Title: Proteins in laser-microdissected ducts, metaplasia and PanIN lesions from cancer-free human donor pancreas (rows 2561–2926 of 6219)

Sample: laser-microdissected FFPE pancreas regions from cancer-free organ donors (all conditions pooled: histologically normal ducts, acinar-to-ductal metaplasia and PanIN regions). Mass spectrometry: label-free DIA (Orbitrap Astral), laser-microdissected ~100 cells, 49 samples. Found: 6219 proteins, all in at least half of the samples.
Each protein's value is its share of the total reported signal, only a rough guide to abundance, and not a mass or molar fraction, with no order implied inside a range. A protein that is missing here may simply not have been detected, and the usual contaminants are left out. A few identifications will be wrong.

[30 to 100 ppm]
- ABCB1
- ABCB7
- ABCF3
- ACACA
- ADK
- ADNP
- ADSL
- AGA
- AGPAT3
- AHCTF1
- AKAP17A
- AKAP8L
- ARHGAP12
- ARHGAP18
- ARID1A
- ASCC2
- ASCC3
- ASMTL
- ASPSCR1
- B4GALT1
- BAG3
- BAZ1B
- BCL2L1
- BECN1
- BOLA2
- BOP1
- BRD4
- C19orf53
- CAMSAP3
- CARMIL1
- CASP3
- CASP6
- CCDC22
- CCDC93
- CD2BP2
- CD46
- CDC42BPB
- CEACAM6
- CETN2
- CFI
- CHLSN
- CHRAC1
- CIAPIN1
- CLIC4
- CLIC6
- CLNS1A
- CNPY3
- COG1
- COG4
- COG6
- COG7
- COG8
- COL15A1
- COL4A1
- COLGALT1
- COMMD2
- CORO2A
- CRP
- CRYBG1
- CSNK2A2
- CSTF1
- CSTF2T
- CUL1
- CUL3
- CUX1
- CWC15
- CYP20A1
- DAG1
- DDX39A
- DDX50
- DENND4C
- DFFA
- DHTKD1
- DHX16
- DHX30
- DIP2B
- DNPH1
- DOCK1
- DOCK6
- DOCK9
- DOP1B
- DPH2
- DPT
- DPYD
- DRAP1
- DRG2
- DTD1
- DUT
- EEF1E1
- EIF2B1
- EIF2B4
- ELP1
- EMC2
- EMC3
- EMC6
- EMG1
- EPHB4
- EPN1
- ERLIN1
- ETFDH
- EXOC8
- EXOSC6
- FABP4
- FAF1
- FAM98C
- FGA
- FKBP8
- FLYWCH2
- FOXK1
- FTSJ3
- GBA1
- GCDH
- GGCT
- GLRX3
- GLUL
- GNAI1
- GNE
- GNL3
- GOLPH3L
- GPD1
- GPKOW
- GRK2
- GSK3A
- GTF2B
- GTF2F2
- HDGFL3
- HEXIM1
- HINT3
- IDUA
- IPO4
- IPO9
- IRAK4
- IRF2BP1
- IRF2BPL
- ITPA
- ITSN1
- JCHAIN
- KCTD14
- KDM3B
- KPNA1
- KRR1
- KYAT3
- LACTB
- LARP7
- LAS1L
- LDHD
- LEFTY1
- LENG9
- LIG3
- LMF2
- LPCAT4
- LRPAP1
- LRRC1
- LRRFIP2
- MAD1L1
- MAIP1
- MAPK14
- MDP1
- MECR
- MED4
- MFF
- MICU1
- MIOS
- MIX23
- MON2
- MRGBP
- MRPL1
- MRPL10
- MRPL17
- MRPL18
- MRPL2
- MRPL22
- MRPL23
- MRPL39
- MRPL47
- MRPL49
- MRPS34
- MRPS6
- MVD
- MYO1A
- NAE1
- NAT1
- NBN
- NCBP2
- NDUFA12
- NDUFA8
- NDUFS8
- NEK7
- NELFA
- NELFE
- NHERF2
- NIPBL
- NMD3
- NMNAT1
- NOP16
- NOP9
- NPLOC4
- NQO2
- NR2F2
- NSMCE4A
- NT5C3A
- NUDCD1
- NUP54
- NUP85
- NXF1
- OAS3
- OLFML3
- OS9
- OXCT1
- PAF1
- PAK4
- PARD6B
- PARVA
- PCBD2
- PCLAF
- PDCD11
- PELP1
- PES1
- PFDN5
- PHYKPL
- PIGS
- PIKFYVE
- PIN4
- PKN1
- PKN2
- PLAA
- PLOD3
- PM20D2
- PNKD
- PNLIPRP1
- PPIF
- PPIL4
- PPP1R13L
- PPP1R21
- PPP3R1
- PPP4R3A
- PPP6R3
- PRKCI
- PRPS1
- PRR15
- PRSS3
- PTGES2
- PTPN6
- PTPRA
- PUDP
- PURB
- QNG1
- RAB32
- RAB8B
- RABEP2
- RABL6
- RAD23A
- RALGAPA2
- RBPMS
- RELA
- RHOT1
- RIC8A
- RMDN1
- RNF40
- RNPEPL1
- ROCK2
- RPP30
- RPRD1A
- RPS21
- RRM2B
- RSBN1
- RTF1
- S100A8
- S100A9
- SCAF1
- SCAMP1
- SCGN
- SCO2
- SDCBP2
- SEC13
- SELENOF
- SERPINA4
- SETD2
- SFXN2
- SHANK2
- SHFL
- SKIC3
- SLC25A12
- SLC27A3
- SLC2A2
- SLC30A7
- SLC30A9
- SLC44A1
- SMPD3
- SNRNP27
- SNX1
- SNX15
- SNX17
- SNX18
- SNX7
- SOAT1
- SORT1
- SPTLC1
- SQSTM1
- SRM
- SRP54
- SRPK1
- STAG2
- STRAP
- STXBP2
- SUPT6H
- SURF6
- SYK
- TAB1
- TACC1
- TAF6
- TBC1D10B
- TBC1D23
- TBL2
- TCIRG1
- TEX264
- TFIP11
- THBS1
- THOC1
- THOC2
- TIMM44
- TIPRL
- TMED1
- TMEM167A
- TMEM238
- TMEM263
- TMX3
- TNPO3
- TOM1
- TOM1L2
- TPMT
- TRAPPC5
- TRAPPC9
- TRIP10
- TRIP6
- TWF2
- TXLNA
- TXN2
- UBA6
- UBA7
- UBE2O
- UBE3A
- UBE3C
- UBXN1
- UBXN6
- USH1C
- USP10
- USP13
- USP9X
- VPS18
- VWA8
- WASH3P/WASH2P
- WASHC4
- WDR11
- WDR18
- WDR37
- WDR82
- WIZ
- XPC
- XRCC1
- YAP1
- YIPF4
- ZC3H13
- ZC3H14
- ZC3H18
- ZFYVE19